# rnp-1 – RNA-binding protein rnp-1 in Caenorhabditis elegans

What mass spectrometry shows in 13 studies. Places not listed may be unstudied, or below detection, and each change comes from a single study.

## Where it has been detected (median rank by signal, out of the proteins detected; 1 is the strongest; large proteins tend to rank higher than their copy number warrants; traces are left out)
• whole organism; rank 2500 of 4500 (3 studies, 2000 to 3000)
• L4 larva; rank 2900 of 6000 (1 study)
• whole animal; rank 3000 of 5200 (2 studies, 2600 to 3500)
• whole body; rank 3000 of 5100 (5 studies, 1800 to 3400)
• young adult; rank 3300 of 5400 (1 study)

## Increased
• added Sip1 vs no added chaperone, in soluble fraction of lysate from non-synchronized hsp-17 deletion Caenorhabditis elegans heated at 37 °C: 1.6-fold (n=4)
• day 5 vs day 1 of adulthood, wild type, in whole adult C. elegans worms: 3.2-fold (n=4)

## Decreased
• added Sip1 vs no added chaperone, in insoluble fraction of lysate from non-synchronized hsp-17 deletion Caenorhabditis elegans heated at 37 °C: 2.9-fold (n=4)
• day 15 vs day 1 of adulthood, wild type, in whole adult C. elegans worms: quantified only in WT day 1 (n=4)

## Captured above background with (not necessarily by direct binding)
• UV-crosslinked vs non-crosslinked oligo(dT) capture, vhl-1(ok161) mutant, in oligo(dT) pull-downs from young adult vhl-1(ok161) mutant Caenorhabditis elegans worms: 46-fold (n=2)